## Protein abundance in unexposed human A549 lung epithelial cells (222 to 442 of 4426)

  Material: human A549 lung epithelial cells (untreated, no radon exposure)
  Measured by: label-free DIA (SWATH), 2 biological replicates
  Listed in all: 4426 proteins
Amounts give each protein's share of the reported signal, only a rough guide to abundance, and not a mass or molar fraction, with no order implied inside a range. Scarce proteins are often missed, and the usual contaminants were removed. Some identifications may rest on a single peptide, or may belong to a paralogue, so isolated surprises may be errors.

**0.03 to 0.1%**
Alanine--tRNA ligase, cytoplasmic (AARS1) [P49588]; Acyl-coenzyme A thioesterase 2, mitochondrial (ACOT2/ACOT1) [P49753]; Alpha-actinin-1 (ACTN1) [P12814]; Actin-related protein 2 (ACTR2) [P61160]; Actin-related protein 3 (ACTR3) [P61158]; Apoptosis-inducing factor 1, mitochondrial (AIFM1) [O95831]; Adenylate kinase 2, mitochondrial (AK2) [P54819]; Aldo-keto reductase family 1 member C1 (AKR1C1) [Q04828]; Aldehyde dehydrogenase, mitochondrial (ALDH2) [P05091]; Aldehyde dehydrogenase family 3 member A2 (ALDH3A2) [P51648]; Acidic leucine-rich nuclear phosphoprotein 32 family member A (ANP32A) [P39687]; Acidic leucine-rich nuclear phosphoprotein 32 family member B (ANP32B) [Q92688]; Annexin A7 (ANXA7) [P20073]; AP-2 complex subunit beta (AP2B1/AP1B1) [P63010]; AP-2 complex subunit mu (AP2M1) [Q96CW1]; Adipocyte plasma membrane-associated protein (APMAP) [Q9HDC9]; Adenine phosphoribosyltransferase (APRT) [P07741]; Actin-related protein 2/3 complex subunit 3 (ARPC3) [O15145]; Aspartyl/asparaginyl beta-hydroxylase (ASPH) [Q12797]; Plasma membrane calcium-transporting ATPase 1 (ATP2B1/ATP2B4) [P20020]; ATP synthase F(1) complex subunit gamma, mitochondrial (ATP5F1C) [P36542]; ATP synthase F(0) complex subunit e, mitochondrial (ATP5ME) [P56385]; ATP synthase F(0) complex subunit g, mitochondrial (ATP5MG) [O75964]; ATP synthase peripheral stalk subunit d, mitochondrial (ATP5PD) [O75947]; Barrier-to-autointegration factor (BANF1) [O75531].
Brain acid soluble protein 1 (BASP1) [P80723]; Bromodomain adjacent to zinc finger domain protein 1A (BAZ1A) [Q9NRL2]; Basigin (BSG) [P35613]; Transcription factor BTF3 (BTF3) [P20290]; Carbonic anhydrase 12 (CA12) [O43570]; Multifunctional protein CAD (CAD) [P27708]; Calreticulin (CALR) [P27797]; Calpain-1 catalytic subunit (CAPN1) [P07384]; Calpain small subunit 1 (CAPNS1) [P04632]; F-actin-capping protein subunit alpha-1 (CAPZA1) [P52907]; F-actin-capping protein subunit alpha-2 (CAPZA2) [P47755]; Cell cycle and apoptosis regulator protein 2 (CCAR2) [Q8N163]; T-complex protein 1 subunit beta (CCT2) [P78371]; T-complex protein 1 subunit gamma (CCT3) [P49368]; T-complex protein 1 subunit epsilon (CCT5) [P48643]; T-complex protein 1 subunit eta (CCT7) [Q99832]; Coatomer subunit alpha (COPA) [P53621]; Coatomer subunit epsilon (COPE) [O14579]; Coronin-1C (CORO1C) [Q9ULV4]; Cytochrome c oxidase subunit 4 isoform 1, mitochondrial (COX4I1) [P13073]; Cytochrome c oxidase subunit 5A, mitochondrial (COX5A) [P20674]; Cytochrome c oxidase subunit 5B, mitochondrial (COX5B) [P10606]; Cytochrome c oxidase subunit 6B1 (COX6B1) [P14854]; Carbamoyl-phosphate synthase [ammonia], mitochondrial (CPS1) [P31327]; Quinone oxidoreductase (CRYZ) [Q08257].
Exportin-2 (CSE1L) [P55060]; Src substrate cortactin (CTTN) [Q14247]; Protein CutA (CUTA) [O60888]; Cytochrome c1, heme protein, mitochondrial (CYC1) [P08574]; 1,25-dihydroxyvitamin D(3) 24-hydroxylase, mitochondrial (CYP24A1) [Q07973]; Probable ATP-dependent RNA helicase DDX17 (DDX17) [Q92841]; Nucleolar RNA helicase 2 (DDX21) [Q9NR30]; ATP-dependent RNA helicase DDX39A (DDX39A/DDX39B) [O00148]; ATP-dependent RNA helicase DDX3X (DDX3X/DDX3Y) [O00571]; ATP-dependent RNA helicase DHX15 (DHX15/DHX16/DHX8) [O43143]; ATP-dependent RNA helicase A (DHX9) [Q08211]; Dihydrolipoyllysine-residue succinyltransferase component of 2-oxoglutarate dehydrogenase complex, mitochondrial (DLST) [P36957]; Dihydropyrimidinase-related protein 2 (DPYSL2) [Q16555]; Destrin (DSTN) [P60981]; Delta(3,5)-Delta(2,4)-dienoyl-CoA isomerase, mitochondrial (ECH1) [Q13011]; Enoyl-CoA hydratase, mitochondrial (ECHS1) [P30084]; Enoyl-CoA delta isomerase 1, mitochondrial (ECI1) [P42126]; Elongation factor 1-beta (EEF1B2) [P24534]; Elongation factor 1-delta (EEF1D) [P29692]; Elongation factor 1-gamma (EEF1G) [P26641]; Eukaryotic translation initiation factor 3 subunit A (EIF3A) [Q14152]; Eukaryotic translation initiation factor 3 subunit C (EIF3C/EIF3CL) [Q99613]; Eukaryotic translation initiation factor 4B (EIF4B) [P23588]; Eukaryotic translation initiation factor 5A-1 (EIF5A/EIF5A2/EIF5AL1) [P63241]; Eukaryotic translation initiation factor 6 (EIF6) [P56537].
Erlin-2 (ERLIN2) [O94905]; Endoplasmic reticulum resident protein 29 (ERP29) [P30040]; Electron transfer flavoprotein subunit alpha, mitochondrial (ETFA) [P13804]; Electron transfer flavoprotein subunit beta (ETFB) [P38117]; Phenylalanine--tRNA ligase beta subunit (FARSB) [Q9NSD9]; Ubiquitin-like FUBI-ribosomal protein eS30 fusion protein (FAU) [P62861]; rRNA 2'-O-methyltransferase fibrillarin (FBL) [P22087]; NADPH:adrenodoxin oxidoreductase, mitochondrial (FDXR) [P22570]; Flotillin-1 (FLOT1) [O75955]; Far upstream element-binding protein 1 (FUBP1) [Q96AE4]; H/ACA ribonucleoprotein complex subunit 1 (GAR1) [Q9NY12]; Beta-galactosidase (GLB1) [P16278]; Glutamate dehydrogenase 1, mitochondrial (GLUD1/GLUD2) [P00367]; Guanine nucleotide-binding protein subunit alpha-13 (GNA13) [Q14344]; Glutathione S-transferase omega-1 (GSTO1) [P78417]; Histone H1.0 (H1-0) [P07305]; Histone H1.5 (H1-5) [P16401]; Histone H3-7 (H3-7) [Q5TEC6]; Heme oxygenase 1 (HMOX1) [P09601]; Heterogeneous nuclear ribonucleoprotein D0 (HNRNPD) [Q14103]; Heterogeneous nuclear ribonucleoprotein D-like (HNRNPDL) [O14979]; Heterogeneous nuclear ribonucleoprotein L (HNRNPL) [P14866]; Heterogeneous nuclear ribonucleoprotein U-like protein 2 (HNRNPUL2) [Q1KMD3]; Heterochromatin protein 1-binding protein 3 (HP1BP3) [Q5SSJ5]; 3-hydroxyacyl-CoA dehydrogenase type-2 (HSD17B10) [Q99714].
Heat shock 70 kDa protein 4 (HSPA4) [P34932]; Isoleucine--tRNA ligase, cytoplasmic (IARS1) [P41252]; Interleukin enhancer-binding factor 3 (ILF3) [Q12906]; MICOS complex subunit MIC60 (IMMT) [Q16891]; Ras GTPase-activating-like protein IQGAP1 (IQGAP1) [P46940]; Integrin alpha-3 (ITGA3) [P26006]; Kynureninase (KYNU) [Q16719]; L-lactate dehydrogenase A-like 6B (LDHAL6B) [Q9BYZ2]; Lon protease homolog, mitochondrial (LONP1) [P36776]; Leucine-rich PPR motif-containing protein, mitochondrial (LRPPRC) [P42704]; Leucine-rich repeat-containing protein 59 (LRRC59) [Q96AG4]; Putative RNA-binding protein Luc7-like 2 (LUC7L2) [Q9Y383]; Methionine--tRNA ligase, cytoplasmic (MARS1) [P56192]; Matrin-3 (MATR3) [P43243]; Large ribosomal subunit protein bL12m (MRPL12) [P52815]; Myosin-9 (MYH9) [P35579]; Unconventional myosin-Ic (MYO1C) [O00159]; Alpha-N-acetylglucosaminidase (NAGLU) [P54802]; NADH dehydrogenase [ubiquinone] 1 alpha subcomplex subunit 13 (NDUFA13) [Q9P0J0]; NADH dehydrogenase [ubiquinone] iron-sulfur protein 3, mitochondrial (NDUFS3) [O75489]; Protein NipSnap homolog 2 (NIPSNAP2) [O75323]; Nucleoside diphosphate kinase A (NME1) [P15531]; GTPase NRas (NRAS/HRAS) [P01111]; Proliferation-associated protein 2G4 (PA2G4) [Q9UQ80]; Platelet-activating factor acetylhydrolase IB subunit alpha1 (PAFAH1B3) [Q15102].
Bifunctional phosphoribosylaminoimidazole carboxylase/phosphoribosylaminoimidazole succinocarboxamide synthetase (PAICS) [P22234]; Parkinson disease protein 7 (PARK7) [Q99497]; Pterin-4-alpha-carbinolamine dehydratase (PCBD1) [P61457]; Phosphoenolpyruvate carboxykinase [GTP], mitochondrial (PCK2) [Q16822]; Proliferating cell nuclear antigen (PCNA) [P12004]; Pyruvate dehydrogenase E1 component subunit beta, mitochondrial (PDHB) [P11177]; PDZ and LIM domain protein 1 (PDLIM1) [O00151]; Pyridoxal kinase (PDXK) [O00764]; Membrane-associated progesterone receptor component 1 (PGRMC1) [O00264]; Membrane-associated progesterone receptor component 2 (PGRMC2) [O15173]; D-3-phosphoglycerate dehydrogenase (PHGDH) [O43175]; 5'-3' exonuclease PLD3 (PLD3) [Q8IV08]; Procollagen-lysine,2-oxoglutarate 5-dioxygenase 2 (PLOD2) [O00469]; Proteolipid protein 2 (PLP2) [Q04941]; Peroxiredoxin-6 (PRDX6) [P30041]; Glucosidase 2 subunit beta (PRKCSH) [P14314]; DNA-dependent protein kinase catalytic subunit (PRKDC) [P78527]; Proteasome subunit alpha type-1 (PSMA1) [P25786]; Proteasome subunit alpha type-4 (PSMA4) [P25789]; Proteasome subunit alpha type-7 (PSMA7) [O14818]; 26S proteasome regulatory subunit 6B (PSMC4) [P43686]; 26S proteasome non-ATPase regulatory subunit 3 (PSMD3) [O43242]; Prostaglandin reductase 1 (PTGR1) [Q14914]; Poly(U)-binding-splicing factor PUF60 (PUF60) [Q9UHX1]; Glycogen phosphorylase, liver form (PYGL/PYGB/PYGM) [P06737].
Ras-related protein Rab-11A (RAB11A/RAB11B) [P62491]; Ras-related protein Rab-15 (RAB15) [P59190]; Ras-related protein Rab-1A (RAB1A/RAB1B) [P62820]; Ras-related protein Rab-6A (RAB6A) [P20340]; Ras-related protein Rab-7a (RAB7A) [P51149]; Ras-related C3 botulinum toxin substrate 2 (RAC2/RAC3/RAC1) [P15153]; RNA-binding protein Raly (RALY) [Q9UKM9]; RNA-binding motif protein, X chromosome (RBMX/RBMXL1) [P38159]; Rho-related GTP-binding protein RhoC (RHOC/RHOA/RHOB) [P08134]; RNA-binding protein with serine-rich domain 1 (RNPS1) [Q15287]; Large ribosomal subunit protein eL15 (RPL15) [P61313]; Large ribosomal subunit protein eL20 (RPL18A) [Q02543]; Large ribosomal subunit protein eL19 (RPL19) [P84098]; Large ribosomal subunit protein eL31 (RPL31) [P62899]; Large ribosomal subunit protein eL36 (RPL36) [Q9Y3U8]; Large ribosomal subunit protein eL42 (RPL36A/RPL36AL) [P83881]; Large ribosomal subunit protein eL43 (RPL37A/RPL37AP8) [P61513]; Large ribosomal subunit protein eL8 (RPL7A) [P62424]; Large ribosomal subunit protein uL6 (RPL9) [P32969]; Dolichyl-diphosphooligosaccharide--protein glycosyltransferase subunit 2 (RPN2) [P04844]; Small ribosomal subunit protein uS17 (RPS11) [P62280]; Small ribosomal subunit protein eS12 (RPS12) [P25398]; Small ribosomal subunit protein eS17 (RPS17) [P08708]; Small ribosomal subunit protein eS19 (RPS19) [P39019]; Small ribosomal subunit protein eS21 (RPS21) [P63220].
Ubiquitin-ribosomal protein eS31 fusion protein (RPS27A) [P62979]; Small ribosomal subunit protein eS28 (RPS28) [P62857]; Small ribosomal subunit protein uS4 (RPS9) [P46781]; Ribosomal L1 domain-containing protein 1 (RSL1D1) [O76021]; RuvB-like 2 (RUVBL2) [Q9Y230]; Protein S100-A4 (S100A4) [P26447]; SUMO-activating enzyme subunit 1 (SAE1) [Q9UBE0]; Protein SCO1 homolog, mitochondrial (SCO1) [O75880]; Succinate dehydrogenase [ubiquinone] iron-sulfur subunit, mitochondrial (SDHB) [P21912]; Serpin B6 (SERPINB6) [P35237]; Serpin H1 (SERPINH1) [P50454]; Splicing factor 3B subunit 3 (SF3B3) [Q15393]; Splicing factor, proline- and glutamine-rich (SFPQ) [P23246]; Solute carrier family 2, facilitated glucose transporter member 1 (SLC2A1) [P11166]; SRA stem-loop-interacting RNA-binding protein, mitochondrial (SLIRP) [Q9GZT3]; Staphylococcal nuclease domain-containing protein 1 (SND1) [Q7KZF4]; Small nuclear ribonucleoprotein-associated proteins B and B' (SNRPB) [P14678]; Small nuclear ribonucleoprotein Sm D1 (SNRPD1) [P62314]; Superoxide dismutase [Cu-Zn] (SOD1) [P00441]; Signal recognition particle 14 kDa protein (SRP14) [P37108]; Serine/arginine repetitive matrix protein 2 (SRRM2) [Q9UQ35]; Serine/arginine-rich splicing factor 1 (SRSF1) [Q07955]; Serine/arginine-rich splicing factor 2 (SRSF2/SRSF8) [Q01130]; Single-stranded DNA-binding protein, mitochondrial (SSBP1) [Q04837]; Stomatin (STOM) [P27105].
Stomatin-like protein 2, mitochondrial (STOML2) [Q9UJZ1]; ATP-dependent RNA helicase SUPV3L1, mitochondrial (SUPV3L1) [Q8IYB8]; Surfeit locus protein 4 (SURF4) [O15260]; Heterogeneous nuclear ribonucleoprotein Q (SYNCRIP) [O60506]; Transgelin-2 (TAGLN2) [P37802]; Tubulin-specific chaperone A (TBCA) [O75347]; T-complex protein 1 subunit alpha (TCP1) [P17987]; Fructose-2,6-bisphosphatase TIGAR (TIGAR) [Q9NQ88]; Talin-1 (TLN1) [Q9Y490]; Transmembrane emp24 domain-containing protein 10 (TMED10) [P49755]; Transmembrane emp24 domain-containing protein 9 (TMED9) [Q9BVK6]; Mitochondrial import receptor subunit TOM22 homolog (TOMM22) [Q9NS69]; Tripeptidyl-peptidase 1 (TPP1) [O14773]; Tetraspanin-3 (TSPAN3) [O60637]; Thiosulfate sulfurtransferase (TST) [Q16762]; Tubulin beta-6 chain (TUBB6) [Q9BUF5]; Thioredoxin domain-containing protein 17 (TXNDC17) [Q9BRA2]; Ubiquitin-like modifier-activating enzyme 1 (UBA1) [P22314]; Cytochrome b-c1 complex subunit 1, mitochondrial (UQCRC1) [P31930]; Non-selective voltage-gated ion channel VDAC1 (VDAC1) [P21796]; 14-3-3 protein epsilon (YWHAE) [P62258].